== Proteins in a mitochondria-enriched fraction from wild-type mouse intestinal organoids [1-383 of 2686] ==

Intestinal crypts from wild-type C57BL/6 mice were grown as early-passage organoids embedded in extracellular matrix. The organoids were recovered from the matrix, and a mitochondria-enriched fraction was prepared and analysed by gel-based label-free proteomics. These served as the reference for organoids from mice with altered Nrf2 signalling.

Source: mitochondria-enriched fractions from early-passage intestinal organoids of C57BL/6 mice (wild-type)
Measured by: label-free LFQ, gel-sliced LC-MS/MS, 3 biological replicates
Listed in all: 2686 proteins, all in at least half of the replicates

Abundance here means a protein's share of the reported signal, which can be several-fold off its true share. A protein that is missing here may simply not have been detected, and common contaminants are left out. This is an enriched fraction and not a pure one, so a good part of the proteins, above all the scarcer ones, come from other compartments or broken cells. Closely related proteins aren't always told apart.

Actg1 [P63260] [33000 ppm, annotated in: cytoplasm and cytoskeleton]
Atp5f1b [P56480] [29000 ppm, annotated in: mitochondrion]
Sis [F8VQM5] [25000 ppm]
Atp5f1a [Q03265] [24000 ppm, annotated in: mitochondrion and cell membrane]
Atp1a1 [Q8VDN2] [23000 ppm, annotated in: cell membrane and basolateral cell membrane]
Aldob [Q91Y97] [19000 ppm, annotated in: cytoplasm and cytosol]
Tkfc [Q8VC30] [16000 ppm]
Krt19 [P19001] [15000 ppm]
Gapdh [P16858] [13000 ppm, annotated in: cytoplasm and cytosol]
Krt8 [P11679] [12000 ppm, annotated in: cytoplasm and nucleus]
Lgals4 [Q8K419] [9500 ppm]
Myh9 [Q8VDD5] [9300 ppm, annotated in: cytoplasm and cytoskeleton]
Cps1 [Q8C196] [8400 ppm, annotated in: mitochondrion and nucleus]
Hspa5 [P20029] [8100 ppm, annotated in: endoplasmic reticulum and melanosome]
Mgam [A0A571BF69] [7900 ppm]
Vil1 [Q62468] [7700 ppm, annotated in: cytoplasm and cytoskeleton]
Eef1a1 [P10126] [7400 ppm, annotated in: cytoplasm and nucleus]
Cdh17 [Q9R100] [7300 ppm, annotated in: cell membrane]
Hspa8 [P63017] [6500 ppm, annotated in: cytoplasm and melanosome]
H2ac12/H2ac15/Hist1h2af/… [Q8CGP6] [6300 ppm, annotated in: nucleus and chromosome]
H4c1 [P62806] [6100 ppm, annotated in: nucleus and chromosome]
Mdh2 [P08249] [5900 ppm, annotated in: mitochondrion]
Slc25a5 [P51881] [5900 ppm, annotated in: mitochondrion and membrane]
Mttp [O08601] [5700 ppm, annotated in: endoplasmic reticulum and Golgi]
P4hb [P09103] [5600 ppm, annotated in: endoplasmic reticulum and melanosome]
Cltc [Q68FD5] [5300 ppm, annotated in: cytoplasmic vesicle membrane and membrane]
Gm3776 [Q6P8Q0] [5200 ppm]
Ckmt1 [P30275] [5100 ppm, annotated in: mitochondrion]
Hspd1 [P63038] [4700 ppm, annotated in: mitochondrion]
Hist1h2bp/H2bc3/H2bc7/… [Q8CGP2] [4600 ppm, annotated in: nucleus and chromosome]
Hadha [Q8BMS1] [4600 ppm, annotated in: mitochondrion]
Pkm [P52480] [4500 ppm, annotated in: cytoplasm and nucleus]
Tubb4b [P68372] [4500 ppm, annotated in: cytoplasm and cytoskeleton]
Tkt [P40142] [4400 ppm]
Acsl5 [Q8JZR0] [4400 ppm, annotated in: mitochondrion and endoplasmic reticulum]
Hsp90ab1 [P11499] [4400 ppm, annotated in: cytoplasm and melanosome]
Sdha [Q8K2B3] [4300 ppm, annotated in: mitochondrion]
Myo1a [O88329] [4000 ppm]
Hsp90b1 [P08113] [4000 ppm, annotated in: endoplasmic reticulum and sarcoplasmic reticulum lumen]
Eef2 [P58252] [4000 ppm, annotated in: cytoplasm and nucleus]
Rpn1 [Q91YQ5] [3800 ppm, annotated in: endoplasmic reticulum]
Uqcrc2 [Q9DB77] [3800 ppm, annotated in: mitochondrion]
Prdx1 [P35700] [3700 ppm, annotated in: cytoplasm]
Oat [P29758] [3700 ppm, annotated in: mitochondrion]
Myh14 [Q6URW6] [3500 ppm]
Atp1b1 [P14094] [3500 ppm, annotated in: cell membrane and apical cell membrane]
Phb2 [O35129] [3500 ppm, annotated in: mitochondrion and cytoplasm]
Aldoa [P05064] [3500 ppm, annotated in: cytoplasm and myofibril]
Gpd2 [Q64521] [3500 ppm, annotated in: mitochondrion]
Vdac1 [Q60932] [3300 ppm, annotated in: mitochondrion and cell membrane]
Pdia3 [P27773] [3300 ppm, annotated in: endoplasmic reticulum and melanosome]
Immt [Q8CAQ8] [3200 ppm, annotated in: mitochondrion]
Uqcrc1 [Q9CZ13] [3200 ppm, annotated in: mitochondrion]
Phb1 [P67778] [3200 ppm, annotated in: mitochondrion and nucleus]
Sptan1 [P16546] [3100 ppm, annotated in: cytoplasm and cytoskeleton]
Cyb5a [P56395] [3000 ppm, annotated in: endoplasmic reticulum and microsome membrane]
Sptbn1 [Q62261] [3000 ppm, annotated in: cytoplasm and cytoskeleton]
Ces2e [Q8BK48] [2900 ppm, annotated in: microsome]
Hspa9 [P38647] [2900 ppm, annotated in: mitochondrion and nucleus]
Ehhadh [Q9DBM2] [2900 ppm, annotated in: peroxisome]
Aco2 [Q99KI0] [2900 ppm, annotated in: mitochondrion]
Lamb1 [P02469] [2900 ppm, annotated in: secreted and extracellular space]
Cyb5r3 [Q9DCN2] [2900 ppm, annotated in: endoplasmic reticulum and mitochondrion]
Pklr [P53657] [2900 ppm]
H3c2/H3c1 [P84228] [2900 ppm, annotated in: nucleus and chromosome]
Lamc1 [P02468] [2900 ppm, annotated in: secreted and extracellular space]
Por [P37040] [2800 ppm, annotated in: endoplasmic reticulum]
Ndufs1 [Q91VD9] [2800 ppm, annotated in: mitochondrion]
Atp5po [Q9DB20] [2800 ppm, annotated in: mitochondrion]
Tuba1b [P05213] [2800 ppm, annotated in: cytoplasm and cytoskeleton]
Rps27a/Ubb/Ubc [P62983] [2800 ppm, annotated in: cytoplasm and nucleus]
Eno1 [P17182] [2700 ppm, annotated in: cytoplasm and cell membrane]
Actn4 [P57780] [2700 ppm, annotated in: nucleus and cytoplasm]
Rrbp1 [Q99PL5] [2600 ppm, annotated in: endoplasmic reticulum]
Ctnna1 [P26231] [2600 ppm, annotated in: cytoplasm and cytoskeleton]
Ugt1a7 [Q6ZQM8] [2600 ppm, annotated in: endoplasmic reticulum]
Myo1d [Q5SYD0] [2600 ppm, annotated in: cytoplasm and perikaryon]
Aldh1b1 [Q9CZS1] [2500 ppm, annotated in: mitochondrion]
Ezr [P26040] [2500 ppm, annotated in: apical cell membrane and cell projection]
Papss2 [O88428] [2400 ppm]
Dync1h1 [Q9JHU4] [2400 ppm, annotated in: cytoplasm and cytoskeleton]
Maoa [Q64133] [2400 ppm, annotated in: mitochondrion]
Anxa2 [P07356] [2400 ppm, annotated in: secreted and extracellular space]
Myo6 [Q64331] [2300 ppm, annotated in: Golgi and nucleus]
Cox4i1 [P19783] [2300 ppm, annotated in: mitochondrion]
Fasn [P19096] [2300 ppm, annotated in: cytoplasm and melanosome]
Gstm1 [P10649] [2300 ppm, annotated in: cytoplasm]
Ugt1a9 [Q62452] [2200 ppm, annotated in: endoplasmic reticulum]
Ces2a [Q8QZR3] [2200 ppm, annotated in: microsome]
Fabp1 [P12710] [2200 ppm, annotated in: cytoplasm]
Ldha [P06151] [2200 ppm, annotated in: cytoplasm]
Hsd17b4 [P51660] [2200 ppm, annotated in: peroxisome]
Ugdh [O70475] [2200 ppm]
Zg16 [Q8K0C5] [2100 ppm, annotated in: secreted and extracellular space]
Calm3/Calm2/Calm1 [P0DP28] [2100 ppm, annotated in: cytoplasm and cytoskeleton]
Cyp2c65 [Q148B1] [2100 ppm]
Hkdc1 [Q91W97] [2100 ppm, annotated in: cytoplasm and mitochondrion]
Slc25a3 [Q8VEM8] [2100 ppm, annotated in: mitochondrion]
Vdac2 [Q60930] [2000 ppm, annotated in: mitochondrion and membrane]
Eif4a1 [P60843] [2000 ppm, annotated in: cytoplasm and perinuclear region]
Canx [P35564] [2000 ppm, annotated in: endoplasmic reticulum and mitochondrion]
Atp5pd [Q9DCX2] [2000 ppm, annotated in: mitochondrion]
Scin [Q60604] [2000 ppm, annotated in: cytoplasm and cytoskeleton]
Gstm3 [P19639] [2000 ppm, annotated in: cytoplasm]
Snd1 [Q78PY7] [2000 ppm, annotated in: cytoplasm and nucleus]
Cyb5b [Q9CQX2] [1900 ppm, annotated in: mitochondrion]
Pls1 [Q3V0K9] [1900 ppm, annotated in: cytoplasm and cell projection]
Reg1 [P43137] [1900 ppm, annotated in: secreted]
Atp5pb [Q9CQQ7] [1900 ppm, annotated in: mitochondrion]
Anxa13 [Q99JG3] [1900 ppm, annotated in: apical cell membrane and cell membrane]
Ephx1 [Q9D379] [1800 ppm, annotated in: microsome membrane and endoplasmic reticulum]
Mtco2 [P00405] [1800 ppm, annotated in: mitochondrion]
Hadhb [Q99JY0] [1800 ppm, annotated in: mitochondrion and endoplasmic reticulum]
Ppia [P17742] [1700 ppm, annotated in: cytoplasm and secreted]
Nid1 [P10493] [1700 ppm, annotated in: secreted and extracellular space]
Aldh18a1 [Q9Z110] [1700 ppm, annotated in: mitochondrion]
Rpn2 [Q9DBG6] [1600 ppm, annotated in: endoplasmic reticulum]
Ctnnd1 [P30999] [1600 ppm, annotated in: cell junction and adherens junction]
Eppk1 [Q8R0W0] [1600 ppm, annotated in: cytoplasm and cytoskeleton]
Aifm1 [Q9Z0X1] [1600 ppm, annotated in: mitochondrion and cytoplasm]
Acox1 [Q9R0H0] [1600 ppm, annotated in: peroxisome]
Plec [Q9QXS1] [1500 ppm, annotated in: cytoplasm and cytoskeleton]
Epcam [Q99JW5] [1500 ppm, annotated in: lateral cell membrane and cell junction]
Plcb3 [P51432] [1400 ppm, annotated in: cytoplasm and membrane]
Ndrg1 [Q62433] [1400 ppm, annotated in: cytoplasm and cytosol]
Alpi [F8VPQ6] [1400 ppm]
Lrpprc [Q6PB66] [1400 ppm, annotated in: mitochondrion and nucleus]
Abcd3 [P55096] [1400 ppm, annotated in: peroxisome]
Agr2 [O88312] [1400 ppm, annotated in: secreted and endoplasmic reticulum]
Bpnt1 [A0A1B0GRV0] [1400 ppm]
Atp5f1c [Q91VR2] [1400 ppm, annotated in: mitochondrion]
Cyp2b10 [Q9WUD0] [1400 ppm]
Mtarc2 [Q922Q1] [1300 ppm, annotated in: mitochondrion and peroxisome]
Cox5a [P12787] [1300 ppm, annotated in: mitochondrion]
Ogdh [Q60597] [1300 ppm, annotated in: mitochondrion and nucleus]
Ugt2b34 [Q8K154] [1300 ppm]
Iqgap1 [Q9JKF1] [1300 ppm, annotated in: cell membrane and nucleus]
Flnb [Q80X90] [1300 ppm, annotated in: cytoplasm and cell cortex]
Uba1 [Q02053] [1300 ppm, annotated in: cytoplasm and mitochondrion]
Rpsa [P14206] [1300 ppm, annotated in: cell membrane and cytoplasm]
Vcp [Q01853] [1200 ppm, annotated in: cytoplasm and cytosol]
Cpt2 [P52825] [1200 ppm, annotated in: mitochondrion]
Acsl1 [P41216] [1200 ppm, annotated in: mitochondrion and peroxisome]
Bdh1 [Q80XN0] [1200 ppm, annotated in: mitochondrion]
Cdh1 [P09803] [1200 ppm, annotated in: cell junction and adherens junction]
Ctnnb1 [Q02248] [1200 ppm, annotated in: cytoplasm and nucleus]
Pabpc1 [P29341] [1200 ppm, annotated in: cytoplasm and stress granule]
Aldh1a1 [P24549] [1200 ppm, annotated in: cytoplasm and cytosol]
Acaa2 [Q8BWT1] [1200 ppm, annotated in: mitochondrion]
Gna11 [P21278] [1200 ppm, annotated in: cell membrane and cytoplasm]
Dmbt1 [Q60997] [1200 ppm, annotated in: secreted and cytoplasmic vesicle]
Krt18 [P05784] [1200 ppm, annotated in: nucleus and cytoplasm]
Trap1 [Q9CQN1] [1200 ppm, annotated in: mitochondrion]
Tubb5 [P99024] [1200 ppm, annotated in: cytoplasm and cytoskeleton]
Ugt1a1 [Q63886] [1200 ppm, annotated in: endoplasmic reticulum]
Pdcd6ip [Q9WU78] [1200 ppm, annotated in: cytoplasm and cytosol]
Cs [Q9CZU6] [1100 ppm, annotated in: mitochondrion]
Letm1 [Q9Z2I0] [1100 ppm, annotated in: mitochondrion]
Iqgap2 [Q3UQ44] [1100 ppm]
Hdlbp [Q8VDJ3] [1100 ppm, annotated in: cytoplasm and nucleus]
Mtch2 [Q791V5] [1100 ppm, annotated in: mitochondrion]
Atp2a2 [O55143] [1100 ppm, annotated in: endoplasmic reticulum and sarcoplasmic reticulum membrane]
Myo7b [Q99MZ6] [1100 ppm, annotated in: cytoplasm and cytoskeleton]
Slc3a2 [P10852] [1100 ppm, annotated in: apical cell membrane and cell membrane]
Cct2 [P80314] [1100 ppm, annotated in: cytoplasm]
Rplp0 [P14869] [1100 ppm, annotated in: nucleus and cytoplasm]
Gpi [P06745] [1000 ppm, annotated in: cytoplasm and secreted]
Aldh2 [P47738] [1000 ppm, annotated in: mitochondrion]
Epb41l3 [Q9WV92] [1000 ppm, annotated in: cytoplasm and cytoskeleton]
Hyou1 [Q9JKR6] [1000 ppm, annotated in: endoplasmic reticulum]
Hadh [Q61425] [1000 ppm, annotated in: mitochondrion and nucleus]
Chdh [Q8BJ64] [1000 ppm, annotated in: mitochondrion]
Sdhb [Q9CQA3] [1000 ppm, annotated in: mitochondrion]
Cct3 [P80318] [1000 ppm, annotated in: cytoplasm]
Cyp2d26 [Q8CIM7] [1000 ppm, annotated in: endoplasmic reticulum and microsome membrane]
Cyc1 [Q9D0M3] [1000 ppm, annotated in: mitochondrion]
Sfxn1 [Q99JR1] [1000 ppm, annotated in: mitochondrion]
Dsp [E9Q557] [1000 ppm, annotated in: cell junction and desmosome]
Ephx2 [P34914] [990 ppm, annotated in: cytoplasm and peroxisome]
Aadac [Q99PG0] [990 ppm, annotated in: endoplasmic reticulum and microsome membrane]
Gstp1 [P19157] [980 ppm, annotated in: cytoplasm and mitochondrion]
Gdi2 [Q61598] [980 ppm, annotated in: cytoplasm and membrane]
Glud1 [P26443] [980 ppm, annotated in: mitochondrion and endoplasmic reticulum]
Pdia6 [Q922R8] [970 ppm, annotated in: endoplasmic reticulum and cell membrane]
Uqcrfs1 [Q9CR68] [960 ppm, annotated in: mitochondrion]
Lgals2 [Q9CQW5] [950 ppm]
Ndufa10 [Q99LC3] [950 ppm, annotated in: mitochondrion]
Cat [P24270] [950 ppm, annotated in: peroxisome]
Gfpt1 [P47856] [950 ppm]
Copb1 [Q9JIF7] [950 ppm, annotated in: cytoplasm and Golgi]
Got2 [P05202] [940 ppm, annotated in: mitochondrion and cell membrane]
Nomo1 [Q6GQT9] [930 ppm, annotated in: endoplasmic reticulum]
Pgd [Q9DCD0] [930 ppm, annotated in: cytoplasm]
Acta1/Actc1/Actg2/… [P68134] [920 ppm, annotated in: cytoplasm and cytoskeleton]
Serpinb1a [Q9D154] [910 ppm, annotated in: secreted and cytoplasm]
Anpep [P97449] [910 ppm, annotated in: cell membrane]
Cct4 [P80315] [900 ppm, annotated in: cytoplasm and melanosome]
Eef1g [Q9D8N0] [900 ppm]
Pgam1 [Q9DBJ1] [900 ppm]
Lrrc59 [Q922Q8] [890 ppm, annotated in: microsome membrane and endoplasmic reticulum]
Sec31a [Q3UPL0] [890 ppm, annotated in: cytoplasm and cytoplasmic vesicle]
Pgk1 [P09411] [880 ppm, annotated in: cytoplasm and cytosol]
Atad3a [Q925I1] [880 ppm, annotated in: mitochondrion]
Ddost [O54734] [880 ppm, annotated in: endoplasmic reticulum]
Acadvl [P50544] [880 ppm, annotated in: mitochondrion]
Fh [P97807] [870 ppm, annotated in: mitochondrion and cytoplasm]
Cyp3a13 [Q64464] [850 ppm, annotated in: endoplasmic reticulum and microsome membrane]
Eif3a [P23116] [850 ppm, annotated in: cytoplasm and cytoskeleton]
Atp5mf [P56135] [850 ppm, annotated in: mitochondrion]
Calr [P14211] [840 ppm, annotated in: endoplasmic reticulum and cytoplasm]
Copa [Q8CIE6] [840 ppm, annotated in: cytoplasm and Golgi]
Ganab [Q8BHN3] [830 ppm, annotated in: endoplasmic reticulum and Golgi]
Hsd17b13 [Q8VCR2] [830 ppm, annotated in: lipid droplet and endoplasmic reticulum]
Atp2b1 [G5E829] [830 ppm, annotated in: cell membrane and basolateral cell membrane]
Ces2c [Q91WG0] [830 ppm, annotated in: microsome and endoplasmic reticulum]
Rpl4 [Q9D8E6] [820 ppm, annotated in: cytoplasm]
Cct8 [P42932] [810 ppm, annotated in: cytoplasm and cytoskeleton]
Rpl7 [P14148] [810 ppm, annotated in: cytoplasm]
Ap2b1 [Q9DBG3] [810 ppm, annotated in: cell membrane and membrane]
Lima1 [Q9ERG0] [810 ppm, annotated in: cytoplasm and cell junction]
Ndufs2 [Q91WD5] [810 ppm, annotated in: mitochondrion]
Slc5a1 [Q8C3K6] [800 ppm, annotated in: apical cell membrane]
Echs1 [Q8BH95] [800 ppm, annotated in: mitochondrion]
Ndufv1 [Q91YT0] [790 ppm, annotated in: mitochondrion]
Tufm [Q8BFR5] [790 ppm, annotated in: mitochondrion]
H1-3 [P43277] [780 ppm, annotated in: nucleus and chromosome]
Pcbp1 [P60335] [780 ppm, annotated in: nucleus and cytoplasm]
Adh1 [P00329] [770 ppm, annotated in: cytoplasm]
Pfkp [Q9WUA3] [770 ppm, annotated in: cytoplasm]
Cox6a1 [P43024] [770 ppm, annotated in: mitochondrion]
Gpd1 [P13707] [760 ppm, annotated in: cytoplasm]
Vcl [Q64727] [760 ppm, annotated in: cell membrane and cell junction]
Enpep [P16406] [760 ppm, annotated in: cell membrane]
Kif5b [Q61768] [760 ppm, annotated in: cytoplasm and cytoskeleton]
Atp5me [Q06185] [760 ppm, annotated in: mitochondrion]
Rab1a [Q5SW88] [760 ppm]
Decr1 [Q9CQ62] [750 ppm, annotated in: mitochondrion]
Hspe1 [Q64433] [750 ppm, annotated in: mitochondrion]
Ap2a2 [P17427] [750 ppm, annotated in: cell membrane and membrane]
Tomm70 [Q9CZW5] [750 ppm, annotated in: mitochondrion]
Suclg2 [Q9Z2I8] [750 ppm, annotated in: mitochondrion]
Tcp1 [P11983] [750 ppm, annotated in: cytoplasm and cytosol]
Atp5mg [Q9CPQ8] [740 ppm, annotated in: mitochondrion]
Eprs1 [Q8CGC7] [740 ppm, annotated in: cytoplasm and cytosol]
Rps6ka1 [P18653] [740 ppm, annotated in: nucleus and cytoplasm]
Itln1 [O88310] [740 ppm, annotated in: cell membrane and secreted]
Etfa [Q99LC5] [740 ppm, annotated in: mitochondrion]
Aldh3a2 [P47740] [740 ppm, annotated in: membrane and microsome membrane]
Ndufa9 [Q9DC69] [740 ppm, annotated in: mitochondrion]
Mthfd1 [Q922D8] [730 ppm, annotated in: cytoplasm]
Ndufs3 [Q9DCT2] [730 ppm, annotated in: mitochondrion]
Otc [P11725] [730 ppm, annotated in: mitochondrion]
Cse1l [Q9ERK4] [730 ppm, annotated in: cytoplasm and nucleus]
Etfdh [Q921G7] [730 ppm, annotated in: mitochondrion]
Myl6 [Q60605] [720 ppm]
Ak2 [Q9WTP6] [720 ppm, annotated in: mitochondrion]
Vars1 [Q9Z1Q9] [710 ppm]
Rack1 [P68040] [710 ppm, annotated in: cell membrane and cytoplasm]
Jup [Q02257] [700 ppm, annotated in: cell junction and adherens junction]
Rpl6 [P47911] [690 ppm, annotated in: cytoplasm and cytosol]
Arg2 [O08691] [690 ppm, annotated in: mitochondrion]
Cct6a [P80317] [690 ppm, annotated in: cytoplasm]
Pdxdc1 [Q99K01] [680 ppm]
Hsp90aa1 [P07901] [680 ppm, annotated in: nucleus and cytoplasm]
Ak3 [Q9WTP7] [670 ppm, annotated in: mitochondrion]
Fcgbp [E9Q9C6] [660 ppm]
Idh2 [P54071] [660 ppm, annotated in: mitochondrion]
Uggt1 [Q6P5E4] [660 ppm, annotated in: endoplasmic reticulum]
Cyp51a1 [Q8K0C4] [650 ppm, annotated in: endoplasmic reticulum and microsome membrane]
Pfn1 [P62962] [650 ppm, annotated in: cytoplasm and cytoskeleton]
Plin3 [Q9DBG5] [650 ppm, annotated in: lipid droplet and endosome membrane]
Sqor [Q9R112] [630 ppm, annotated in: mitochondrion]
Ywhaz [P63101] [630 ppm, annotated in: cytoplasm and melanosome]
Rps18 [P62270] [620 ppm, annotated in: cytoplasm]
Acad11 [Q80XL6] [620 ppm, annotated in: peroxisome and mitochondrion]
Hnrnpk [P61979] [620 ppm, annotated in: cytoplasm and nucleus]
Eci1 [P42125] [620 ppm, annotated in: mitochondrion]
Taldo1 [Q93092] [620 ppm, annotated in: nucleus and cytoplasm]
Bsg [P18572] [610 ppm, annotated in: cell membrane and photoreceptor inner segment]
Cct5 [P80316] [610 ppm, annotated in: cytoplasm and cytoskeleton]
Eif4g1 [Q6NZJ6] [610 ppm, annotated in: cytoplasm and nucleus]
Sec23a [Q01405] [610 ppm, annotated in: cytoplasmic vesicle and copii-coated vesicle membrane]
Man2a1 [P27046] [610 ppm, annotated in: Golgi]
Cct7 [P80313] [610 ppm, annotated in: cytoplasm]
Cpt1a [P97742] [600 ppm, annotated in: mitochondrion]
Tfrc [Q62351] [600 ppm, annotated in: cell membrane and melanosome]
Krt20 [Q9D312] [600 ppm]
Rpl3 [P27659] [600 ppm, annotated in: nucleus and nucleolus]
Eps8l2 [Q99K30] [600 ppm, annotated in: cytoplasm and cell projection]
Ncl [P09405] [600 ppm, annotated in: nucleus and nucleolus]
Ywhae [P62259] [590 ppm, annotated in: nucleus and cytoplasm]
Dhrs1 [Q99L04] [590 ppm, annotated in: endoplasmic reticulum]
Slc25a11 [Q9CR62] [580 ppm, annotated in: mitochondrion]
Etfb [Q9DCW4] [580 ppm, annotated in: mitochondrion]
Cbr1 [P48758] [580 ppm, annotated in: cytoplasm]
Dsg2 [O55111] [580 ppm, annotated in: cell membrane and cell junction]
Rps3 [P62908] [570 ppm, annotated in: cytoplasm and nucleus]
Tln1 [P26039] [570 ppm, annotated in: cell projection and ruffle membrane]
Slc25a13 [Q9QXX4] [570 ppm, annotated in: mitochondrion]
Rps7 [P62082] [570 ppm, annotated in: cytoplasm and cytoskeleton]
Pgm2 [Q7TSV4] [570 ppm, annotated in: cytoplasm and cytosol]
Acaa1b [Q8VCH0] [570 ppm, annotated in: peroxisome]
Hsd17b10 [O08756] [570 ppm, annotated in: mitochondrion]
Copg1 [Q9QZE5] [570 ppm, annotated in: cytoplasm and cytosol]
Ppib [P24369] [560 ppm, annotated in: endoplasmic reticulum and melanosome]
Muc13 [P19467] [560 ppm, annotated in: cell membrane and secreted]
Lonp1 [Q8CGK3] [560 ppm, annotated in: mitochondrion]
Eps8l3 [Q91WL0] [560 ppm, annotated in: cytoplasm]
Ptbp1 [P17225] [550 ppm, annotated in: nucleus]
Atp5f1d [Q9D3D9] [550 ppm, annotated in: mitochondrion]
Plgrkt [Q9D3P8] [550 ppm, annotated in: cell membrane]
Vat1 [Q62465] [540 ppm, annotated in: cytoplasm and mitochondrion]
Rpl11 [Q9CXW4] [540 ppm, annotated in: nucleus and nucleolus]
Cox6c [Q9CPQ1] [540 ppm, annotated in: mitochondrion]
Kpnb1 [P70168] [540 ppm, annotated in: cytoplasm and nucleus]
Slc25a12 [Q8BH59] [540 ppm, annotated in: mitochondrion]
Ipo5 [Q8BKC5] [540 ppm, annotated in: cytoplasm and nucleus]
Gcn1 [E9PVA8] [530 ppm, annotated in: cytoplasm]
Pigr [O70570] [520 ppm, annotated in: cell membrane and secreted]
Slc25a10 [Q9QZD8] [520 ppm, annotated in: mitochondrion]
Pfkl [P12382] [520 ppm, annotated in: cytoplasm]
Pdia4 [P08003] [520 ppm, annotated in: endoplasmic reticulum and melanosome]
Muc2 [Q80Z19] [520 ppm, annotated in: secreted]
Rpl27 [P61358] [520 ppm, annotated in: cytoplasm and cytosol]
Rps3a [P97351] [510 ppm, annotated in: cytoplasm and nucleus]
Anxa11 [P97384] [510 ppm, annotated in: cytoplasm and melanosome]
Rpl10a [P53026] [510 ppm, annotated in: cytoplasm]
Fmo5 [P97872] [510 ppm, annotated in: microsome membrane and endoplasmic reticulum]
Maob [Q8BW75] [500 ppm, annotated in: mitochondrion]
Ndufb10 [Q9DCS9] [500 ppm, annotated in: mitochondrion]
Rab11b [P46638] [490 ppm, annotated in: recycling endosome membrane and cytoplasmic vesicle]
Krt7 [Q9DCV7] [490 ppm]
Ces1f [Q91WU0] [490 ppm, annotated in: lipid droplet and cytoplasm]
Prxl2a [Q9CYH2] [490 ppm, annotated in: cytoplasm and secreted]
Tspan8 [Q8R3G9] [490 ppm, annotated in: cell membrane]
Slc25a1 [Q8JZU2] [490 ppm, annotated in: mitochondrion]
Uqcrb [Q9D855] [480 ppm, annotated in: mitochondrion]
Prdx2 [Q61171] [480 ppm, annotated in: cytoplasm]
Clca4a [Q6Q473] [480 ppm, annotated in: cell membrane and apical cell membrane]
Scp2 [P32020] [480 ppm, annotated in: cytoplasm and peroxisome]
Dld [O08749] [480 ppm, annotated in: mitochondrion and nucleus]
Hsd17b12 [O70503] [470 ppm, annotated in: endoplasmic reticulum]
Cluh [Q5SW19] [470 ppm, annotated in: cytoplasm and cytoplasmic granule]
Ces1d [Q8VCT4] [470 ppm, annotated in: endoplasmic reticulum and cytoplasm]
Slc12a2 [P55012] [460 ppm, annotated in: basolateral cell membrane]
Mogs [Q80UM7] [460 ppm, annotated in: endoplasmic reticulum]
Rpl7a [P12970] [460 ppm, annotated in: cytoplasm]
Abcb1a [P21447] [460 ppm, annotated in: cell membrane and apical cell membrane]
Uqcrq [Q9CQ69] [460 ppm, annotated in: mitochondrion]
Dhrs4 [Q99LB2] [460 ppm, annotated in: peroxisome]
Xpo1 [Q6P5F9] [450 ppm, annotated in: cytoplasm and nucleus]
Dstn [Q9R0P5] [450 ppm]
Afg3l2 [Q8JZQ2] [450 ppm, annotated in: mitochondrion]
Rpl5 [P47962] [450 ppm, annotated in: cytoplasm and nucleus]
Rplp2 [P99027] [450 ppm]
Rps8 [P62242] [450 ppm, annotated in: cytoplasm and membrane]
Hnrnpu [Q8VEK3] [450 ppm, annotated in: nucleus and chromosome]
Myo15b [A0A1Y7VNG3] [450 ppm]
Rps13 [P62301] [440 ppm, annotated in: cytoplasm and nucleus]
Cox5b [P19536] [440 ppm, annotated in: mitochondrion]
Acly [Q91V92] [440 ppm, annotated in: cytoplasm and cytosol]
Itgb1 [P09055] [440 ppm, annotated in: cell membrane and cell projection]
Acad9 [Q8JZN5] [440 ppm, annotated in: mitochondrion]
Rpl13 [P47963] [440 ppm, annotated in: cytoplasm]
Ndufv2 [Q9D6J6] [440 ppm, annotated in: mitochondrion]
Vapa [Q9WV55] [440 ppm, annotated in: endoplasmic reticulum and cell membrane]
Ran [P62827] [440 ppm, annotated in: nucleus and cytoplasm]
Dgat1 [Q9Z2A7] [440 ppm, annotated in: endoplasmic reticulum]
Rps19 [Q9CZX8] [430 ppm, annotated in: cytoplasm and nucleus]
Dlat [Q8BMF4] [430 ppm, annotated in: mitochondrion]
Mapk3 [Q63844] [430 ppm, annotated in: cytoplasm and nucleus]
Nherf1 [P70441] [430 ppm, annotated in: cytoplasm and apical cell membrane]
Cyp2s1 [Q9DBX6] [430 ppm, annotated in: endoplasmic reticulum and microsome membrane]
Tomm40 [Q9QYA2] [430 ppm, annotated in: mitochondrion]
Actn1 [Q7TPR4] [420 ppm, annotated in: cytoplasm and cytoskeleton]
Arhgdia [Q99PT1] [420 ppm, annotated in: cytoplasm]
Ipo7 [Q9EPL8] [420 ppm, annotated in: cytoplasm and nucleus]
Arf1/Arf3/Arf2 [P84078] [420 ppm, annotated in: Golgi and synapse]
Ctsb [P10605] [420 ppm, annotated in: lysosome and melanosome]
Eif3c [Q8R1B4] [420 ppm, annotated in: cytoplasm]
Opa1 [P58281] [420 ppm, annotated in: mitochondrion]
Rps16 [P14131] [420 ppm, annotated in: cytoplasm and nucleus]
Emc1 [Q8C7X2] [420 ppm, annotated in: endoplasmic reticulum]

ATP synthase subunits and other respiratory-chain proteins sit alongside abundant epithelial proteins: keratins 8 and 19, actin, villin and the brush-border enzymes sucrase-isomaltase and maltase-glucoamylase. The preparation is therefore a crude enrichment that still carries cytoskeleton, plasma membrane, ER and nuclear material, including histones.